1-phosphatidylinositol 4,5-bisphosphate phosphodiesterase gamma-2 (Plcg2), Mus musculus

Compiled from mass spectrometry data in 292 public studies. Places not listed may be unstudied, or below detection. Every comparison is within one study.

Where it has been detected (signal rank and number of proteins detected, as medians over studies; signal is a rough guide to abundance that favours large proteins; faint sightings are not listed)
  N9 microglia [rank 120 of 6300 (1 study)]
  B cells [rank 160 of 6000 (3 studies, 110 to 200)]
  spleen B cells [rank 190 of 5900 (2 studies, 170 to 210)]
  dendritic cells [rank 60 of 560 (1 study)]
  Hoxb8-FL cells [rank 140 of 2600 (1 study)]
  lung neutrophils [rank 190 of 4000 (2 studies)]
  activated B cells [rank 280 of 7800 (2 studies, 190 to 370)]
  MutuDC cells [rank 280 of 6400 (1 study)]
  bone marrow pro/pre-B cells [rank 240 of 4200 (1 study)]
  bone marrow neutrophils [rank 250 of 3700 (4 studies, 120 to 550)]
  mini-oocytes [rank 330 of 6000 (1 study)]
  bone marrow inflammatory monocytes [rank 350 of 6700 (1 study)]
  blood progenitor cells [rank 410 of 8300 (1 study)]
  bone marrow monocytes [rank 310 of 4100 (1 study)]
  spinal cord macrophages [rank 560 of 8400 (1 study)]
  AML cells [rank 470 of 5600 (1 study)]
  alveolar macrophages [rank 410 of 4000 (1 study)]
  lineage-negative bone marrow cells [rank 420 of 4000 (1 study)]
  preosteoclasts [rank 500 of 5600 (1 study)]
  peritoneal exudate cells [rank 480 of 4700 (1 study)]
  blood myeloid cells [rank 540 of 6000 (1 study)]
  peritoneal mast cells [rank 480 of 4700 (1 study)]
  LM3 cells [rank 550 of 5800 (1 study)]
  dorsal root ganglion macrophages [rank 320 of 1900 (1 study)]
  Hoxb8-derived neutrophils [rank 490 of 3900 (1 study)]
  pre-B cells [rank 440 of 3000 (2 studies, 190 to 680)]
  immortalized macrophages [rank 490 of 3400 (2 studies, 350 to 620)]
  Hoxb8 progenitor cells [rank 650 of 4800 (1 study)]
  colon tuft cells [rank 270 of 830 (1 study)]
  spleen [rank 760 of 6300 (12 studies, middle half 420 to 1100)]
  Ba/F3 cells [rank 730 of 4900 (3 studies, 480 to 1200)]
  synovial fluid [rank 460 of 2000 (1 study)]
  marginal zone B cells [rank 750 of 4900 (1 study)]
  splenic marginal zone B cells [rank 750 of 4900 (1 study)]
  hematopoietic progenitor cells [rank 900 of 6600 (1 study)]
  BV-2 cells [rank 890 of 6000 (5 studies, 650 to 1300)]
  cultured microglia [rank 970 of 7000 (1 study)]
  IMG microglial cells [rank 1100 of 7700 (2 studies, 1000 to 1100)]
  natural killer cells [rank 830 of 4600 (2 studies, 730 to 930)]
  bone marrow [rank 880 of 4400 (4 studies, 600 to 1200)]
  bone marrow-derived macrophages [rank 790 of 3600 (13 studies, middle half 390 to 1200)]
  cortical astrocytes [rank 1100 of 6500 (1 study)]
  peritoneal macrophages [rank 1200 of 6800 (1 study)]
  calvaria [rank 1000 of 4600 (1 study)]
  macrophages [rank 1100 of 5500 (2 studies, 1100 to 1200)]
  bone marrow-derived dendritic cells [rank 830 of 2900 (2 studies, 750 to 920)]
  forearm bone [rank 1200 of 6400 (1 study)]
  BMA3.1A7 cells [rank 1200 of 5500 (1 study)]
  osteoclasts [rank 920 of 3400 (1 study)]
  Hoxb8-derived macrophages [rank 1100 of 5100 (2 studies)]
  microglia [rank 1200 of 5600 (10 studies, middle half 620 to 1700)]
  bone marrow-derived dendritic cells (Mus musculus with Murine coronavirus) [rank 820 of 2600 (1 study)]
  RAW264.7 cells [rank 1200 of 5300 (3 studies, 500 to 1600)]
  pelvis [rank 1300 of 6100 (1 study)]
  EpH4 cells [rank 700 of 1800 (1 study)]
  femur [rank 1400 of 6200 (1 study)]
  mast cells [rank 1400 of 6600 (1 study)]
  preMegE bone marrow progenitors [rank 1100 of 4200 (1 study)]
  immortalized bone marrow-derived macrophages [rank 1200 of 4400 (5 studies, 440 to 2000)]
  forebrain [rank 1600 of 7600 (1 study)]
  Th17 cells [rank 1400 of 6000 (1 study)]
  glomeruli [rank 1800 of 9700 (1 study)]
  cytotoxic T cells [rank 1500 of 6600 (5 studies, 1300 to 1800)]
  blood basophils [rank 1100 of 3700 (1 study)]
  J774A.1 cells [rank 1500 of 5900 (1 study)]
  bone marrow-derived macrophages (Mus musculus with Mycobacterium avium) [rank 920 of 2100 (1 study)]
  bEnd.3 cells [rank 1500 of 5300 (2 studies, 1400 to 1500)]
  monocytic MDSCs [rank 870 of 1900 (1 study)]
  hematopoietic stem cells [rank 790 of 1500 (3 studies, 290 to 1600)]
  splenic red pulp macrophages [rank 1700 of 6400 (1 study)]
  glomerular endothelial cells [rank 1400 of 4000 (1 study)]
  leukemia stem cells [rank 1700 of 6100 (2 studies, 1400 to 2000)]
  RAW264.7 cells (Mus musculus with Streptococcus suis) [rank 1200 of 2800 (1 study)]
  LSK hematopoietic stem and progenitor cells [rank 900 of 1500 (1 study)]
  brain endothelial cells [rank 1800 of 5500 (3 studies, 59 to 3600)]
  retinal progenitor cells [rank 1700 of 4700 (1 study)]
  fetal liver HSPCs [rank 1500 of 3800 (1 study)]
  full-grown oocytes [rank 1700 of 4200 (1 study)]
  colon epithelial cells [rank 2100 of 6200 (2 studies, 2000 to 2100)]
  ileum [rank 2100 of 6100 (1 study)]
  kidney abscess (Mus musculus with Staphylococcus aureus) [rank 1200 of 2100 (1 study)]
  visceral adipose tissue [rank 2600 of 8700 (1 study)]
  neural stem cells [rank 1500 of 3100 (1 study)]
  testis [rank 2800 of 9600 (2 studies, 270 to 5300)]
  spermatogonia [rank 2200 of 5900 (2 studies, 1200 to 3200)]
  cortical GFP-negative cells [rank 1800 of 3900 (2 studies, 1800 to 1900)]
  saliva [rank 1500 of 2700 (1 study)]
  Paneth cells (Mus musculus with Salmonella enterica) [rank 2000 of 4600 (1 study)]
  CD8+ T cells [rank 2500 of 6800 (6 studies, 1300 to 4100)]
  preCFU-E bone marrow progenitors [rank 2000 of 4400 (1 study)]
  heart left ventricle [rank 2200 of 5100 (2 studies, 2100 to 2300)]
  paw skin [rank 2600 of 6900 (2 studies, 2000 to 3200)]
  abscess interface (Mus musculus with Staphylococcus aureus) [rank 1500 of 2200 (1 study)]
  embryonic stem cells [rank 2300 of 5300 (18 studies, middle half 1800 to 2900)]
  Th2 cells [rank 2700 of 7200 (1 study)]
  heart [rank 2200 of 4600 (11 studies, middle half 1900 to 2500)]
  CD4+ T cells [rank 2800 of 7100 (4 studies, 670 to 3900)]
  thymus [rank 2900 of 7800 (3 studies, 2100 to 3200)]
  gastruloids [rank 2400 of 5000 (1 study)]
  lung tumor [rank 2400 of 5000 (2 studies, 2000 to 2700)]
  lung [rank 2600 of 6000 (16 studies, middle half 1900 to 2900)]
  Paneth cells [rank 2400 of 4600 (1 study)]
  pancreas [rank 3100 of 7900 (1 study)]
  epididymal white adipose tissue [rank 2500 of 4800 (1 study)]
  subcutaneous adipose tissue [rank 3400 of 8700 (1 study)]
  submandibular gland [rank 2200 of 3900 (1 study)]
  activated splenocytes [rank 2600 of 5000 (1 study)]
  sublingual gland [rank 2300 of 3900 (1 study)]
  kidney glomerulus [rank 3500 of 8800 (1 study)]
  embryo [rank 2900 of 5700 (1 study)]
  small intestine [rank 2900 of 6000 (2 studies, 2800 to 3100)]
  pluripotent stem cells [rank 3300 of 7000 (1 study)]
  jejunum [rank 3400 of 7600 (2 studies, 3200 to 3700)]
  gonadal white adipocytes [rank 3400 of 7600 (1 study)]
  head [rank 3000 of 5800 (1 study)]
  liver-recruited macrophages [rank 2700 of 4600 (1 study)]
  brain [rank 3600 of 7800 (3 studies, 1400 to 5800)]
  colon [rank 3200 of 6100 (6 studies, 1400 to 3700)]
  lymph node T cells [rank 3400 of 7000 (1 study)]
  T cells [rank 3400 of 6800 (2 studies, 3300 to 3500)]
  brown adipose tissue [rank 3400 of 6600 (2 studies, 2400 to 4300)]
  iKras PDAC cells [rank 3000 of 5100 (1 study)]
  striatum [rank 3000 of 5100 (1 study)]
  T-cell blasts [rank 2700 of 4100 (1 study)]
  cerebral cortex [rank 3500 of 6800 (1 study)]
  CGR8 cells [rank 3300 of 6000 (1 study)]
  pancreatic islets [rank 3900 of 8500 (2 studies, 3500 to 4300)]
  cardiomyocytes [rank 3300 of 5800 (2 studies, 2900 to 3700)]
  stomach [rank 3800 of 7700 (3 studies, 3600 to 4900)]
  embryonic fibroblasts [rank 3600 of 6900 (7 studies, 960 to 5500)]
  neuroblastoma tumor [rank 4000 of 8200 (2 studies, 3300 to 4600)]
  skin [rank 3200 of 5500 (2 studies, 1400 to 5100)]
  distal colon [rank 3400 of 6000 (1 study)]
  ovary [rank 3400 of 5900 (1 study)]
  sperm [rank 2800 of 4200 (1 study)]
  midbrain [rank 3200 of 5100 (1 study)]
  intestine [rank 3900 of 7600 (3 studies, 2100 to 5200)]
  small cell lung cancer cells [rank 3400 of 5700 (1 study)]
  proximal colon [rank 3500 of 5900 (1 study)]
  right ventricle [rank 3200 of 5100 (1 study)]
  kidney [rank 3500 of 6000 (15 studies, middle half 2800 to 3900)]
  gastric epithelial cells [rank 3100 of 4400 (1 study)]
  diaphragm [rank 3800 of 6100 (1 study)]
  liver [rank 4100 of 7100 (16 studies, middle half 3300 to 5000)]
  left ventricle [rank 3500 of 5100 (2 studies, 3300 to 3600)]
  right atrium [rank 3700 of 5500 (2 studies, 3700 to 3800)]
  spermatocytes [rank 4300 of 7000 (1 study)]
  prefrontal cortex [rank 4100 of 6200 (1 study)]
  kidney tubules [rank 4200 of 6600 (1 study)]
  gonadal adipose tissue [rank 4400 of 6400 (1 study)]
  somites [rank 4800 of 7500 (1 study)]
  B16-F10 cells [rank 4800 of 7400 (1 study)]
  posterior presomitic mesoderm [rank 4800 of 7400 (1 study)]
  large intestine [rank 4800 of 7300 (1 study)]
  anterior presomitic mesoderm [rank 4900 of 7500 (1 study)]
  C2C12 cells [rank 4900 of 7200 (1 study)]
  thoracic aorta [rank 5500 of 7900 (1 study)]

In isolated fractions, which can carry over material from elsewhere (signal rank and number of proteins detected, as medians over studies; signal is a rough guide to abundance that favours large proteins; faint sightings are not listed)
  bone marrow, cytoplasm [rank 470 of 7300 (1 study)]
  bone marrow neutrophils, neutrophil extracellular traps [rank 390 of 4600 (1 study)]
  bone marrow neutrophils, neutrophil extracellular traps (Mus musculus with SFTS virus) [rank 500 of 4200 (1 study)]
  bone marrow c-Kit+ cells, culture medium [rank 260 of 1000 (1 study)]
  MH-S cells, extracellular vesicles [rank 550 of 4300 (1 study)]
  MC38 cells, culture medium [rank 490 of 1800 (1 study)]
  brain endothelial cells, extracellular vesicles [rank 1300 of 4900 (1 study)]
  heart left ventricle, soluble fraction [rank 1600 of 5500 (1 study)]
  bone marrow, membranes [rank 2000 of 8500 (1 study)]

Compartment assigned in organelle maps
  cytosol (UniProt gives membrane raft) [E14TG2a cells, RAW264.7 cells]
  cytoplasm (UniProt gives membrane raft) [liver]

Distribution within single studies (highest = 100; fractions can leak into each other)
  glomerular endothelial cells 100
  spleen 100, lung 43, thymus 5
  cultured microglia 100, BV-2 cells 56, microglia 43
  kidney 100, liver 55, brain 48
  bone marrow 100, spleen 68, lung 23, small intestine 19, down to brain 5
  paw skin 100, sciatic nerve 17, dorsal root ganglion 13, dorsal spinal cord 5
  fractions of 4T1 cells: large extracellular vesicles 100, 2800 g pellet 86, small extracellular vesicles 47, blebbisomes 24, down to motile vesicles 11

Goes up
  interscapular brown adipose tissue of mice | high-fat diet vs normal chow diet | 1.5x (n=4)
  isolated left ventricular cardiomyocytes of adult mice | Dysferlin knockout vs wild type, both after transverse aortic constriction | 1.6x (n=9)
  primary CD4+ T cells from mice transduced with an empty vector | CD3/CD28 activation for 48 h vs non-stimulated, empty vector | 2.2x (n=4)
  mouse CD8 T cells activated and expanded in culture for 8 days | Dot1l knockout vs wild type | 2.4x (n=4)
  mouse CD8 T cells activated and expanded in culture for 8 days | SGC-0946 vs DMSO | 1.9x (n=4)
  mouse embryonic stem cells (E14TG2a) differentiated towards epiblast-like cells | 48 h of epiblast-like cell induction vs untreated | 3.8x (n=4)
  mouse embryonic stem cells (E14TG2a) differentiated towards epiblast-like cells | 72 h of epiblast-like cell induction vs untreated | 3.4x (n=4)
  mouse E14Tg2a embryonic stem cells | epiblast-like stem cells (72 h) vs 2iL ground state | 2.2x (n=3)
  mouse E14Tg2a embryonic stem cells | 2iL to serum/LIF for 3 days vs 2iL | 2.1x (n=3)
  mouse E14Tg2a embryonic stem cells | 2iL to serum/LIF for 7 days vs 2iL | 1.7x (n=3)
  female 1.8 XX mouse embryonic stem cells | XO vs XX wild type | 1.9x (n=6)
  female 1.8 XX mouse embryonic stem cells | Klhl13 and Dusp9 heterozygous deletion vs XX wild type | 2.3x (n=6)
  epiblast-like cells differentiated for 48 h from mouse J1 embryonic stem cells vs naive mouse J1 embryonic stem cells cultured in 2i/LIF | epiblast-like cells (48 h differentiation) vs naive embryonic stem cells, both wild type | 7.7x (n=3)
  epididymal visceral white adipose tissue of mice | 4 weeks high-fat diet then 4 weeks chow vs 8 weeks regular chow | quantified only in HFD then chow (n=5)
  forepaws of mice | RDEB vs wild type, 3-4 weeks old | 3.5x (n=3)
  mouse embryonic stem cell-derived gastruloids | 48 h vs 0 h | 1.6x (n=3)
  mouse embryonic stem cell-derived gastruloids | 72 h vs 0 h | 3.8x (n=3)
  mouse embryonic stem cell-derived gastruloids | 96 h vs 0 h | 2.6x (n=3)
  medium conditioned for 24 h by gonadal white adipose tissue adipocytes from high-fat-diet-fed mice | medium from Atg7 knockout adipocytes vs medium from wild type adipocytes, both on high-fat diet | 1.6x (n=4)
  neutrophils differentiated from mouse Hoxb8 cells for 4 days vs mouse Hoxb8 cell-derived progenitors, before differentiation | day 4 neutrophils vs day 0 progenitors, control cells | 1.6x (n=3)
  liver of mice | CDAHFD vs regular chow | 2.1x (n=6)
  liver of male C57BL/6 mice | CCl4 vs olive oil control | 1.6x (n=3)
  livers of adult female mice after 24 h fasting | hepatocyte Tsc1 knockout with RagA GTP vs wild type | 1.3x (n=4)
  cytoplasmic fraction of livers from 3-month-old C57BL/6 mice | hepatocyte-specific Atg7 knockout vs control | 6.6x
  cytoplasmic fraction of livers from 3-month-old C57BL/6 mice | hepatocyte Atg7 knockout with p62 S351A vs control | 6.4x
  cytoplasmic fraction of livers from 3-month-old C57BL/6 mice | hepatocyte Atg7 knockout with p62 T352A vs control | 4.4x
  lung of adult male C57BL/6 mice | LPS vs saline control | 1.7x (n=3)
  lung of adult male C57BL/6 mice | LPS plus insulin vs saline control | 1.6x (n=3)
  oocyte-like cells (mini-oocytes) induced in culture from mouse embryonic stem cells vs fully grown oocytes collected from ovaries of mice | 4F mini-oocytes (day 21) vs in vivo fully grown oocytes | 8.8x (n=3)
  oocyte-like cells (mini-oocytes) induced in culture from mouse embryonic stem cells vs fully grown oocytes collected from ovaries of mice | 8F mini-oocytes (day 21) vs in vivo fully grown oocytes | 6.7x (n=3)
  neural stem cells differentiated in culture from mouse E14 embryonic stem cells | Mettl9 knockout vs wild type | 2x (n=3)
  pancreas of mice | cerulein-induced acute pancreatitis vs sham | 2.1x (n=6)
  proximal colon of mice | treated vs untreated | 1.7x (n=8)
  right ventricle of mice | Pkp2 conditional knockout vs control | 1.5x (n=5)
  sciatic nerve of 4-week-old male mice | spared nerve injury vs sham surgery, 14 days after | 1.6x (n=6)
  skin of mice | skin incision vs sham | 2.3x (n=3)
  back skin of adult mice | imiquimod with vehicle gel vs vehicle gel only | 1.9x (n=6)
  spleen of C57BL/6J mice | 4 weeks vs 1 week of age | 2.6x (n=10)

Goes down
  primary B cells from mouse lymph nodes, activated in culture | LPS + IL-4 stimulation vs naive | 1.6x (n=3)
  primary B cells from mouse lymph nodes | activated vs naive | 1.6x (n=3)
  CD19+ B cells sorted from lymph nodes of adult C57BL/6 mice | LPS and IL-4 (24 h) vs naive | 1.7x (n=3)
  B cells purified from lymph nodes of adult C57BL/6 mice | anti-CD40 + IL-4 (40 h) vs naive | 2.5x (n=3)
  B cells purified from lymph nodes of adult C57BL/6 mice | anti-IgM (40 h) vs naive | 1.7x (n=3)
  B cells purified from lymph nodes of adult C57BL/6 mice | anti-IgM + anti-CD40 (40 h) vs naive | 2x (n=3)
  B cells purified from lymph nodes of adult C57BL/6 mice | anti-IgM + anti-CD40 + IL-4 (40 h) vs naive | 2.5x (n=3)
  B cells purified from lymph nodes of adult C57BL/6 mice | anti-IgM + IL-4 (40 h) vs naive | 2.4x (n=3)
  C2C12 mouse myoblast cells | Zbed6 knockout vs wild type | 3.4x
  mouse C3H10T1/2 cells | Acly shRNA knockdown vs control | 3.1x (n=3)
  primary CD4+ T cells from mice transduced with a Foxk1 vector vs primary CD4+ T cells from mice transduced with an empty vector | FOXK1 overexpression vs empty vector, both activated with CD3/CD28 for 48 h | 1.7x (n=4)
  mouse embryonic fibroblasts and early iPSC colonies during reprogramming with Yamanaka factors | CYLD-deficient vs wild-type, day 3 of reprogramming | 2.3x (n=3)
  mouse embryonic fibroblasts and early iPSC colonies during reprogramming with Yamanaka factors | CYLD-deficient vs wild-type, day 4 of reprogramming | 2.2x (n=3)
  mouse embryonic stem cells (E14TG2a) differentiated towards epiblast-like cells | 24 h of epiblast-like cell induction vs untreated | 1.7x (n=4)
  mouse E14Tg2a embryonic stem cells | serum/LIF steady state vs 2iL ground state | 1.6x (n=3)
  mouse E14Tg2a embryonic stem cells | 2iL to serum/LIF for 1 day vs 2iL | 1.7x (n=3)
  46C mouse embryonic stem cells | 2i + LIF medium vs serum + LIF medium | 1.6x (n=2)
  allograft tumors of mouse melanoma cells grown in C57BL/6 mice | Ndufs4 knockout vs non-targeting control | 2.2x (n=4)
  CD11b-positive microglia isolated from cerebrum of mice | APP NL-G-F knock-in vs wild type, 12 months old | 1.5x (n=3)
  oocytes isolated from mouse ovaries | postnatal day 10 vs day 5 | 2.3x (n=6)
  sorted male germ cells from mouse testis | zygotene vs leptotene spermatocytes | 4.9x (n=3)
  subcutaneous white adipose tissue of male C57BL/6J mice | cold (5 °C) vs thermoneutral (30 °C), 3 weeks | 2.2x (n=5)

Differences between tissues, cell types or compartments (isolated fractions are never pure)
  extracellular vesicles from mouse 4T1 breast cancer cells | MoVes vs small EVs | 3.5x lower (n=3)
  extracellular vesicles from mouse 4T1 breast cancer cells | MoVes vs large EVs | 9.8x lower (n=3)
  Mus musculus | isolated brain endothelial cells vs full brain tissue | 27x higher (n=4)
  Mus musculus | tuft cells vs secretory progenitors and deep crypt secretory cells | quantified only in Tuft (n=3)
  Mus musculus | cTECs vs mTECs | 1.6x lower (n=3)
  FACS-sorted cells from mouse embryonic stem cell-derived gastruloids | RFP-positive vs reporter-negative cells | 1.6x lower (n=3)
  Mus musculus | kidney vs brain | 2x higher (n=2)
  Mus musculus nuclear extract | lung vs liver, ZT7 | 3.4x higher (n=3)
  Mus musculus | mesangial cells vs endothelial cells | 5.3x lower (n=5)
  Mus musculus | sorted mast cells vs total peritoneal exudate cells | 1.8x lower (n=6)
  Mus musculus | podocytes vs endothelial cells | quantified only in endothelial (n=5)
  Mus musculus | preCFU-E vs preMegE, both wild type | 2.8x lower (n=3)
  Mus musculus T-cell blasts | exosomes vs parental cell lysate | 16x higher (n=3)
  Mus musculus T-cell blasts | TIS vs parental cell lysate | 6.6x higher (n=3)
  Mus musculus T-cell blasts | exosomes vs parental cell lysate | 6.5x higher (n=3)
  Mus musculus | thymus vs spleen | 23x lower (n=3)